50S ribosomal protein L16 (rpl16), Haloferax volcanii

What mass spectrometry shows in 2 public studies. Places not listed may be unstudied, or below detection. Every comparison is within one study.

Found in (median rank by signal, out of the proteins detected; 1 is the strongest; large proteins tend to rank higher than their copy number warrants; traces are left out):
cultured cells; rank 84 of 2200 (1 study)

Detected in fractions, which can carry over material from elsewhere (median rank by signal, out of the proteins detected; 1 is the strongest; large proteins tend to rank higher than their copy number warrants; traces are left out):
cultured cells, soluble fraction; rank 19 of 2200 (1 study)

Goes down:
low iron vs normal iron [soluble fraction of Haloferax volcanii H119 cells grown in minimal medium]: 2.6× (n=2)